== Homo sapiens P0DOX8 (Immunoglobulin lambda-1 light chain) ==

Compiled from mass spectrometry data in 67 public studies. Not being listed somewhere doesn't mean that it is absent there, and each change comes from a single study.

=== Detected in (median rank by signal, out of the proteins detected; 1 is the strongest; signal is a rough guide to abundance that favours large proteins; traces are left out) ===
* head and neck squamous cell carcinoma tumor [no. 25 of 9200 (1 study)]
* follicular fluid [no. 14 of 980 (1 study)]
* tear fluid [no. 32 of 1800 (3 studies, 17 to 1000)]
* wound fluid [no. 27 of 750 (1 study)]
* anterior lens capsule [no. 78 of 5500 (1 study)]
* pancreatic β-like cell spheroids [no. 64 of 2400 (1 study)]
* cerebrospinal fluid (Homo sapiens with Streptococcus pneumoniae) [no. 18 of 160 (1 study)]
* exhaled breath condensate [no. 34 of 270 (1 study)]
* feces (microbial community with Homo sapiens) [no. 48 of 500 (2 studies, 32 to 64)]
* dermis [no. 62 of 810 (1 study)]
* lymph [no. 35 of 250 (1 study)]
* cord blood plasma [no. 27 of 150 (1 study)]
* exhaled breath condensate (Homo sapiens with Mycobacterium tuberculosis) [no. 43 of 240 (1 study)]
* lymph node perfusate [no. 130 of 1500 (1 study)]
* tumor interstitial fluid [no. 170 of 2200 (1 study)]
* nasal mucosa [no. 250 of 4000 (1 study)]
* dental calculus (microbial community with Homo sapiens) [no. 41 of 100 (1 study)]
* lymph node [no. 180 of 2000 (1 study)]
* right atrium [no. 330 of 5200 (1 study)]
* carotid atherosclerotic plaque [no. 250 of 1600 (1 study)]
* kidney stone [no. 130 of 400 (1 study)]
* thyroid [no. 280 of 1900 (1 study)]
* chorionic villi [no. 180 of 770 (1 study)]
* pancreatic stroma [no. 310 of 2000 (1 study)]
* sural nerve [no. 220 of 920 (1 study)]
* articular cartilage superficial zone [no. 84 of 120 (1 study)]
* stool microbiome (microbial community with Homo sapiens) [no. 210 of 720 (1 study)]
* carotid artery [no. 280 of 1200 (2 studies, 120 to 450)]
* buccal epithelial cells [no. 180 of 440 (1 study)]
* kidney cortex [no. 670 of 6200 (1 study)]
* meningioma [no. 290 of 1100 (1 study)]
* coronary artery [no. 300 of 880 (1 study)]
* craniopharyngioma [no. 720 of 3600 (1 study)]
* WI-38 cells [no. 610 of 2500 (1 study)]
* glomerulus [no. 340 of 790 (2 studies, 220 to 460)]
* gut microbiome (microbial community with Homo sapiens) [no. 360 of 790 (1 study)]
* exocrine pancreas parenchyma [no. 650 of 2500 (1 study)]
* cervix [no. 290 of 460 (1 study)]
* leukemic stem/progenitor cells [no. 1700 of 7800 (1 study)]
* tubulointerstitium [no. 740 of 1300 (1 study)]
* placenta barrier model [no. 2300 of 7000 (1 study)]
* mobilized peripheral blood CD34+ cells [no. 2600 of 8300 (1 study)]
* municipal wastewater influent (microbial community with Homo sapiens) [no. 2800 of 9000 (1 study)]
* hippocampus [no. 1900 of 4100 (1 study)]
* monocytes [no. 1700 of 3000 (1 study)]
* cortical organoids [no. 2700 of 4900 (1 study)]

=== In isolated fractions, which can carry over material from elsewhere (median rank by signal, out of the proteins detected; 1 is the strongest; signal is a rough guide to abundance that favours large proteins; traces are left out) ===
* cerebrospinal fluid, bead-enriched fraction [no. 20 of 1500 (1 study)]
* blood plasma, perchloric acid-soluble fraction [no. 27 of 660 (1 study)]
* leukocyte- and platelet-rich fibrin, culture medium [no. 53 of 900 (1 study)]
* bronchoalveolar lavage fluid, depleted of abundant proteins [no. 89 of 1700 (1 study)]
* breast fibroblasts, extracellular vesicles [no. 100 of 1900 (1 study)]
* salivary pellicle, 3-min pellicle [no. 45 of 350 (1 study)]
* dermis, salt-extractable matrix [no. 64 of 640 (1 study)]
* skin, cellular extract [no. 99 of 1500 (1 study)]
* dental calculus, insoluble fraction (microbial community with Homo sapiens) [no. 62 of 290 (1 study)]
* aortic valve, core matrisome extract [no. 120 of 740 (1 study)]
* stomach, ultrafiltrate below 10 kDa [no. 210 of 1700 (1 study)]
* aortic valve, extracellular vesicles [no. 160 of 900 (1 study)]
* carotid atherosclerotic plaque, extracellular vesicles [no. 180 of 980 (2 studies, 130 to 240)]
* hemodialysis filter membrane eluate, eluate [no. 200 of 1000 (1 study)]
* Brodmann area 39 cortex, sarkosyl-insoluble fraction [no. 260 of 1200 (1 study)]
* wound fluid, peptide fraction (<30 kDa filtrate) [no. 230 of 840 (1 study)]
* brain, sarkosyl-insoluble fraction [no. 640 of 2500 (1 study)]

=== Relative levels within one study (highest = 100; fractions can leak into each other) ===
* fractions of blood plasma: whole 100, extracellular vesicles 73, depleted of abundant proteins 2

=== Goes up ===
* reconditioning with whole blood vs decellularized, in tissue-engineered human veins: 9.9× (n=15)

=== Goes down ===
* ATTR amyloidosis vs AL amyloidosis, in formalin-fixed paraffin-embedded endomyocardial biopsies from human heart: 5.1× (n=28)
* Ngn2-induced neurons (18 days) vs hiPSCs, in human hiPSC-derived Ngn2-induced neurons vs human hiPSCs: 25× (n=2)